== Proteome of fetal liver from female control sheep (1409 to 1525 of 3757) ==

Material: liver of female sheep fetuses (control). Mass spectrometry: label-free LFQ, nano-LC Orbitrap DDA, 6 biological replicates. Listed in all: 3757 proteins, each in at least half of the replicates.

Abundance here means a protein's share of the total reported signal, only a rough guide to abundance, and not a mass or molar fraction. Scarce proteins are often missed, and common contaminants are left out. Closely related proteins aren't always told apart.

{"Gene": "CISD2", "Description": "CDGSH iron-sulfur domain-containing protein 2", "Matched species": "Bos taurus", "Amount (ppm)": 47, "Seen in": "6/6"}
{"Gene": "EPS8L2", "Description": "EPS8 like 2", "Matched species": "Bos taurus", "Amount (ppm)": 47, "Seen in": "6/6"}
{"Gene": "FLNB", "Description": "Filamin B", "Matched species": "Sus scrofa", "Amount (ppm)": 47, "Seen in": "6/6"}
{"Gene": "CPT1A", "Description": "Carnitine O-palmitoyltransferase", "Matched species": "Bos taurus", "Amount (ppm)": 47, "Seen in": "6/6"}
{"Gene": "SLC25A10", "Description": "Mitochondrial dicarboxylate carrier", "Matched species": "Bos taurus", "Amount (ppm)": 47, "Seen in": "6/6"}
{"Gene": "LOC101111215", "Description": "Malignant T-cell-amplified sequence", "Matched species": "Ovis aries", "Amount (ppm)": 47, "Seen in": "6/6"}
{"Gene": "NUP93", "Description": "Nuclear pore complex protein Nup93", "Matched species": "Bos taurus", "Amount (ppm)": 47, "Seen in": "6/6"}
{"Gene": "PC", "Description": "Pyruvate carboxylase", "Matched species": "Ovis aries", "Amount (ppm)": 46, "Seen in": "6/6"}
{"Gene": "PGM2", "Description": "Phosphoglucomutase 2", "Matched species": "Ovis aries", "Amount (ppm)": 46, "Seen in": "6/6"}
{"Gene": "YLPM1", "Description": "YLP motif containing 1", "Matched species": "Ovis aries", "Amount (ppm)": 46, "Seen in": "6/6"}
{"Gene": "GCLM", "Description": "Glutamate--cysteine ligase regulatory subunit", "Matched species": "Bos taurus", "Amount (ppm)": 46, "Seen in": "6/6"}
{"Gene": "NDUFC2", "Description": "NADH dehydrogenase [ubiquinone] 1 subunit C2", "Matched species": "Ovis aries", "Amount (ppm)": 46, "Seen in": "6/6"}
{"Gene": "STBD1", "Description": "Starch binding domain 1", "Matched species": "Ovis aries", "Amount (ppm)": 46, "Seen in": "6/6"}
{"Gene": "SMARCA1", "Description": "Uncharacterized protein", "Matched species": "Equus caballus", "Amount (ppm)": 46, "Seen in": "6/6"}
{"Gene": "STXBP2", "Description": "Syntaxin binding protein 2", "Matched species": "Ovis aries", "Amount (ppm)": 46, "Seen in": "6/6"}
{"Gene": "ABCE1", "Description": "ATP binding cassette subfamily E member 1", "Matched species": "Bos taurus", "Amount (ppm)": 46, "Seen in": "6/6"}
{"Gene": "TOMM22", "Description": "Mitochondrial import receptor subunit TOM22 homolog", "Matched species": "Bos taurus", "Amount (ppm)": 46, "Seen in": "6/6"}
{"Gene": "P00974", "Description": "Pancreatic trypsin inhibitor", "Matched species": "Bos taurus", "Amount (ppm)": 46, "Seen in": "6/6"}
{"Gene": "S100A12", "Description": "Protein S100", "Matched species": "Ovis aries", "Amount (ppm)": 46, "Seen in": "6/6"}
{"Gene": "DPM1", "Description": "Dolichol-phosphate mannosyltransferase subunit 1", "Matched species": "Bos taurus", "Amount (ppm)": 46, "Seen in": "6/6"}
{"Gene": "RBM12B", "Description": "RNA binding motif protein 12B", "Matched species": "Bos taurus", "Amount (ppm)": 46, "Seen in": "6/6"}
{"Gene": "ATXN2", "Description": "Ataxin 2", "Matched species": "Bos taurus", "Amount (ppm)": 45, "Seen in": "5/6"}
{"Gene": "SHMT2", "Description": "Serine hydroxymethyltransferase 2", "Matched species": "Sus scrofa", "Amount (ppm)": 45, "Seen in": "6/6"}
{"Gene": "FABP5", "Description": "Fatty acid binding protein 5", "Matched species": "Ovis aries", "Amount (ppm)": 45, "Seen in": "6/6"}
{"Gene": "TECR", "Description": "Very-long-chain enoyl-CoA reductase", "Matched species": "Bos taurus", "Amount (ppm)": 45, "Seen in": "6/6"}
{"Gene": "TBCA", "Description": "Tubulin-specific chaperone A", "Matched species": "Bos taurus", "Amount (ppm)": 45, "Seen in": "6/6"}
{"Gene": "W5Q8S1", "Description": "Uncharacterized protein", "Matched species": "Ovis aries", "Amount (ppm)": 45, "Seen in": "6/6"}
{"Gene": "ABCF1", "Description": "ATP binding cassette subfamily F member 1", "Matched species": "Ovis aries", "Amount (ppm)": 45, "Seen in": "6/6"}
{"Gene": "LHPP", "Description": "Phospholysine phosphohistidine inorganic pyrophosphate phosphatase", "Matched species": "Bos taurus", "Amount (ppm)": 45, "Seen in": "6/6"}
{"Gene": "LOC101105863", "Description": "Uncharacterized protein", "Matched species": "Ovis aries", "Amount (ppm)": 45, "Seen in": "6/6"}
{"Gene": "LOC101111247", "Description": "Uncharacterized protein", "Matched species": "Bos taurus", "Amount (ppm)": 45, "Seen in": "6/6"}
{"Gene": "PLCD1", "Description": "Phosphoinositide phospholipase C", "Matched species": "Ovis aries", "Amount (ppm)": 45, "Seen in": "6/6"}
{"Gene": "ARPC3", "Description": "Actin-related protein 2/3 complex subunit 3", "Matched species": "Sus scrofa", "Amount (ppm)": 44, "Seen in": "6/6"}
{"Gene": "NDUFS7", "Description": "NADH dehydrogenase [ubiquinone] iron-sulfur protein 7, mitochondrial", "Matched species": "Bos taurus", "Amount (ppm)": 44, "Seen in": "6/6"}
{"Gene": "RAB11A", "Description": "Ras-related protein Rab-11A", "Matched species": "Bos taurus", "Amount (ppm)": 44, "Seen in": "6/6"}
{"Gene": "ARF6", "Description": "ADP-ribosylation factor 6", "Matched species": "Sus scrofa", "Amount (ppm)": 44, "Seen in": "6/6"}
{"Gene": "NAAA", "Description": "N-acylethanolamine acid amidase", "Matched species": "Ovis aries", "Amount (ppm)": 44, "Seen in": "6/6"}
{"Gene": "CLTA", "Description": "Clathrin light chain A", "Matched species": "Bos taurus", "Amount (ppm)": 44, "Seen in": "6/6"}
{"Gene": "GRB2", "Description": "Growth factor receptor-bound protein 2-like protein", "Matched species": "Equus caballus", "Amount (ppm)": 44, "Seen in": "6/6"}
{"Gene": "RPL35A", "Description": "Large ribosomal subunit protein eL33", "Matched species": "Bos taurus", "Amount (ppm)": 44, "Seen in": "6/6"}
{"Gene": "HP1BP3", "Description": "Heterochromatin protein 1-binding protein 3", "Matched species": "Bos taurus", "Amount (ppm)": 44, "Seen in": "6/6"}
{"Gene": "SNRPD2", "Description": "Small nuclear ribonucleoprotein Sm D2", "Matched species": "Bos taurus", "Amount (ppm)": 44, "Seen in": "6/6"}
{"Gene": "BCKDHB", "Description": "Branched chain keto acid dehydrogenase E1 subunit beta", "Matched species": "Ovis aries", "Amount (ppm)": 44, "Seen in": "6/6"}
{"Gene": "BCL2L13", "Description": "BCL2 like 13", "Matched species": "Bos taurus", "Amount (ppm)": 44, "Seen in": "6/6"}
{"Gene": "MCCC2", "Description": "Methylcrotonoyl-CoA carboxylase 2", "Matched species": "Bos taurus", "Amount (ppm)": 44, "Seen in": "6/6"}
{"Gene": "SARDH", "Description": "Sarcosine dehydrogenase", "Matched species": "Ovis aries", "Amount (ppm)": 44, "Seen in": "6/6"}
{"Gene": "PSMD8", "Description": "Proteasome 26S subunit, non-ATPase 8", "Matched species": "Bos taurus", "Amount (ppm)": 44, "Seen in": "6/6"}
{"Gene": "ovar-MHCI-D3", "Description": "MHC class I antigen", "Matched species": "Ovis aries", "Amount (ppm)": 44, "Seen in": "6/6"}
{"Gene": "AZU1", "Description": "Azurocidin 1", "Matched species": "Bos taurus", "Amount (ppm)": 44, "Seen in": "5/6"}
{"Gene": "SLC25A22", "Description": "Mitochondrial glutamate carrier 1", "Matched species": "Bos taurus", "Amount (ppm)": 44, "Seen in": "6/6"}
{"Gene": "FLNA", "Description": "Uncharacterized protein", "Matched species": "Bos taurus", "Amount (ppm)": 44, "Seen in": "6/6"}
{"Gene": "SC5", "Description": "Cathelin-related peptide SC5", "Matched species": "Ovis aries", "Amount (ppm)": 44, "Seen in": "6/6"}
{"Gene": "ACAD8", "Description": "Acyl-CoA dehydrogenase family member 8", "Matched species": "Ovis aries", "Amount (ppm)": 43, "Seen in": "6/6"}
{"Gene": "CCT2", "Description": "T-complex protein 1 subunit beta", "Matched species": "Bos taurus", "Amount (ppm)": 43, "Seen in": "6/6"}
{"Gene": "SRP54", "Description": "Signal recognition particle subunit SRP54", "Matched species": "Bos taurus", "Amount (ppm)": 43, "Seen in": "6/6"}
{"Gene": "PRKACA", "Description": "cAMP-dependent protein kinase catalytic subunit alpha", "Matched species": "Ovis aries", "Amount (ppm)": 43, "Seen in": "6/6"}
{"Gene": "NDUFAB1", "Description": "Acyl carrier protein", "Matched species": "Equus caballus", "Amount (ppm)": 43, "Seen in": "6/6"}
{"Gene": "IDE", "Description": "Insulin-degrading enzyme", "Matched species": "Bos taurus", "Amount (ppm)": 43, "Seen in": "6/6"}
{"Gene": "CYP2C19", "Description": "Cytochrome P450 2C19", "Matched species": "Ovis aries", "Amount (ppm)": 43, "Seen in": "6/6"}
{"Gene": "ELP3", "Description": "Elongator complex protein 3", "Matched species": "Ovis aries", "Amount (ppm)": 43, "Seen in": "6/6"}
{"Gene": "DNAJC9", "Description": "DnaJ heat shock protein family (Hsp40) member C9", "Matched species": "Bos taurus", "Amount (ppm)": 43, "Seen in": "6/6"}
{"Gene": "GMPS", "Description": "Guanine monophosphate synthase", "Matched species": "Ovis aries", "Amount (ppm)": 43, "Seen in": "6/6"}
{"Gene": "LOC101117657", "Description": "Methyltransferase like 7A", "Matched species": "Bos taurus", "Amount (ppm)": 43, "Seen in": "6/6"}
{"Gene": "PGK1", "Description": "Phosphoglycerate kinase 1", "Matched species": "Equus caballus", "Amount (ppm)": 43, "Seen in": "5/6"}
{"Gene": "LSM2", "Description": "U6 snRNA-associated Sm-like protein LSm2", "Matched species": "Bos taurus", "Amount (ppm)": 43, "Seen in": "6/6"}
{"Gene": "ELAVL1", "Description": "ELAV-like protein", "Matched species": "Bos taurus", "Amount (ppm)": 43, "Seen in": "6/6"}
{"Gene": "W5NU07", "Description": "Uncharacterized protein", "Matched species": "Ovis aries", "Amount (ppm)": 43, "Seen in": "6/6"}
{"Gene": "DAZAP1", "Description": "Uncharacterized protein", "Matched species": "Sus scrofa", "Amount (ppm)": 43, "Seen in": "6/6"}
{"Gene": "LOC443475", "Description": "Uncharacterized protein", "Matched species": "Ovis aries", "Amount (ppm)": 43, "Seen in": "6/6"}
{"Gene": "GARS", "Description": "Glycyl-tRNA synthetase", "Matched species": "Ovis aries", "Amount (ppm)": 43, "Seen in": "6/6"}
{"Gene": "ANXA7", "Description": "Annexin", "Matched species": "Ovis aries", "Amount (ppm)": 42, "Seen in": "6/6"}
{"Gene": "GRPEL1", "Description": "GrpE protein homolog", "Matched species": "Equus caballus", "Amount (ppm)": 42, "Seen in": "5/6"}
{"Gene": "PFKM", "Description": "ATP-dependent 6-phosphofructokinase, muscle type", "Matched species": "Bos taurus", "Amount (ppm)": 42, "Seen in": "6/6"}
{"Gene": "MAPRE1", "Description": "Microtubule-associated protein RP/EB family member 1", "Matched species": "Bos taurus", "Amount (ppm)": 42, "Seen in": "6/6"}
{"Gene": "CD81", "Description": "Tetraspanin", "Matched species": "Ovis aries", "Amount (ppm)": 42, "Seen in": "6/6"}
{"Gene": "SEC24D", "Description": "SEC24 homolog D, COPII coat complex component", "Matched species": "Bos taurus", "Amount (ppm)": 42, "Seen in": "6/6"}
{"Gene": "PPOX", "Description": "Protoporphyrinogen oxidase", "Matched species": "Ovis aries", "Amount (ppm)": 42, "Seen in": "6/6"}
{"Gene": "SSRP1", "Description": "FACT complex subunit SSRP1", "Matched species": "Sus scrofa", "Amount (ppm)": 42, "Seen in": "6/6"}
{"Gene": "UBA2", "Description": "UBA2 protein", "Matched species": "Bos taurus", "Amount (ppm)": 42, "Seen in": "6/6"}
{"Gene": "SH3BGRL", "Description": "Adapter SH3BGRL", "Matched species": "Bos taurus", "Amount (ppm)": 42, "Seen in": "6/6"}
{"Gene": "STARD10", "Description": "StAR related lipid transfer domain containing 10", "Matched species": "Equus caballus", "Amount (ppm)": 42, "Seen in": "6/6"}
{"Gene": "LGMN", "Description": "Legumain", "Matched species": "Ovis aries", "Amount (ppm)": 42, "Seen in": "6/6"}
{"Gene": "DHRS11", "Description": "Dehydrogenase/reductase SDR family member 11", "Matched species": "Bos taurus", "Amount (ppm)": 42, "Seen in": "6/6"}
{"Gene": "LSS", "Description": "Terpene cyclase/mutase family member", "Matched species": "Ovis aries", "Amount (ppm)": 42, "Seen in": "6/6"}
{"Gene": "IMPA1", "Description": "Inositol monophosphatase 1", "Matched species": "Bos taurus", "Amount (ppm)": 42, "Seen in": "6/6"}
{"Gene": "SI", "Description": "Sucrase-isomaltase", "Matched species": "Equus caballus", "Amount (ppm)": 41, "Seen in": "4/6"}
{"Gene": "TAF15", "Description": "TATA-box binding protein associated factor 15", "Matched species": "Sus scrofa", "Amount (ppm)": 41, "Seen in": "6/6"}
{"Gene": "HNRNPA0", "Description": "Heterogeneous nuclear ribonucleoprotein A0", "Matched species": "Bos taurus", "Amount (ppm)": 41, "Seen in": "6/6"}
{"Gene": "SUGT1", "Description": "Protein SGT1 homolog", "Matched species": "Bos taurus", "Amount (ppm)": 41, "Seen in": "6/6"}
{"Gene": "CPXV199", "Description": "CPXV199 protein", "Matched species": "Cowpox virus", "Amount (ppm)": 41, "Seen in": "4/6"}
{"Gene": "W5NRR0", "Description": "Uncharacterized protein", "Matched species": "Ovis aries", "Amount (ppm)": 41, "Seen in": "6/6"}
{"Gene": "LOC101110434", "Description": "Uncharacterized protein", "Matched species": "Ovis aries", "Amount (ppm)": 41, "Seen in": "6/6"}
{"Gene": "COL1A1", "Description": "Collagen type I alpha 1 chain", "Matched species": "Ovis aries", "Amount (ppm)": 41, "Seen in": "6/6"}
{"Gene": "SAR1A", "Description": "Small COPII coat GTPase SAR1A", "Matched species": "Bos taurus", "Amount (ppm)": 41, "Seen in": "6/6"}
{"Gene": "ARPC1B", "Description": "Actin-related protein 2/3 complex subunit", "Matched species": "Sus scrofa", "Amount (ppm)": 41, "Seen in": "6/6"}
{"Gene": "NCAPG", "Description": "Non-SMC condensin I complex subunit G", "Matched species": "Ovis aries", "Amount (ppm)": 41, "Seen in": "6/6"}
{"Gene": "HAT1", "Description": "Histone acetyltransferase type B catalytic subunit", "Matched species": "Bos taurus", "Amount (ppm)": 41, "Seen in": "6/6"}
{"Gene": "WARS1", "Description": "Tryptophan--tRNA ligase, cytoplasmic", "Matched species": "Bos taurus", "Amount (ppm)": 41, "Seen in": "6/6"}
{"Gene": "FECH", "Description": "Ferrochelatase", "Matched species": "Ovis aries", "Amount (ppm)": 41, "Seen in": "6/6"}
{"Gene": "RSU1", "Description": "Ras suppressor protein 1", "Matched species": "Bos taurus", "Amount (ppm)": 41, "Seen in": "6/6"}
{"Gene": "PRKAR2A", "Description": "cAMP-dependent protein kinase regulatory subunit type II alpha", "Matched species": "Sus scrofa", "Amount (ppm)": 41, "Seen in": "6/6"}
{"Gene": "PAK2", "Description": "p21 (RAC1) activated kinase 2", "Matched species": "Sus scrofa", "Amount (ppm)": 40, "Seen in": "6/6"}
{"Gene": "ABLIM1", "Description": "Actin binding LIM protein 1", "Matched species": "Ovis aries", "Amount (ppm)": 40, "Seen in": "6/6"}
{"Gene": "ITGB2", "Description": "Integrin beta-2", "Matched species": "Capra hircus", "Amount (ppm)": 40, "Seen in": "6/6"}
{"Gene": "INPP1", "Description": "Uncharacterized protein", "Matched species": "Ovis aries", "Amount (ppm)": 40, "Seen in": "6/6"}
{"Gene": "LAP3", "Description": "Cytosol aminopeptidase", "Matched species": "Sus scrofa", "Amount (ppm)": 40, "Seen in": "6/6"}
{"Gene": "SULT1B1", "Description": "Sulfotransferase", "Matched species": "Ovis aries", "Amount (ppm)": 40, "Seen in": "6/6"}
{"Gene": "CAST", "Description": "Calpastatin isoform III", "Matched species": "Ovis aries", "Amount (ppm)": 40, "Seen in": "6/6"}
{"Gene": "TOP1", "Description": "Uncharacterized protein", "Matched species": "Ovis aries", "Amount (ppm)": 40, "Seen in": "6/6"}
{"Gene": "CORO1A", "Description": "Coronin-1A", "Matched species": "Bos taurus", "Amount (ppm)": 40, "Seen in": "6/6"}
{"Gene": "RANGAP1", "Description": "Ran GTPase activating protein 1", "Matched species": "Bos taurus", "Amount (ppm)": 40, "Seen in": "6/6"}
{"Gene": "LOC396685", "Description": "Serpin domain-containing protein", "Matched species": "Sus scrofa", "Amount (ppm)": 40, "Seen in": "6/6"}
{"Gene": "MRI1", "Description": "Methylthioribose-1-phosphate isomerase", "Matched species": "Ovis aries", "Amount (ppm)": 40, "Seen in": "6/6"}
{"Gene": "OLA1", "Description": "Obg-like ATPase 1", "Matched species": "Bos taurus", "Amount (ppm)": 40, "Seen in": "6/6"}
{"Gene": "EIF3G", "Description": "Eukaryotic translation initiation factor 3 subunit G", "Matched species": "Equus caballus", "Amount (ppm)": 40, "Seen in": "6/6"}
{"Gene": "ASS1", "Description": "Argininosuccinate synthase", "Matched species": "Bos taurus", "Amount (ppm)": 40, "Seen in": "6/6"}
{"Gene": "GBF1", "Description": "Golgi brefeldin A resistant guanine nucleotide exchange factor 1", "Matched species": "Ovis aries", "Amount (ppm)": 40, "Seen in": "6/6"}